**Trypanosoma cruzi C4B63_19g198 Ribokinase [A0A2V2VPS1]**

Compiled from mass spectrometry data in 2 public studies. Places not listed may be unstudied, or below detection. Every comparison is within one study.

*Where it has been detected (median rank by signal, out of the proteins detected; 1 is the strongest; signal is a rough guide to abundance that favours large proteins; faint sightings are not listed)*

- trypomastigotes; no. 610 of 2300 (1 study)
- cultured cells; no. 2100 of 3300 (1 study)

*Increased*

- cell-derived trypomastigotes vs epimastigotes, in Trypanosoma cruzi Sylvio X10 cell culture-derived trypomastigotes from infected H9-C2 cardiomyocyte cultures vs Trypanosoma cruzi Sylvio X10 epimastigotes from axenic culture: 1.4× (n=4)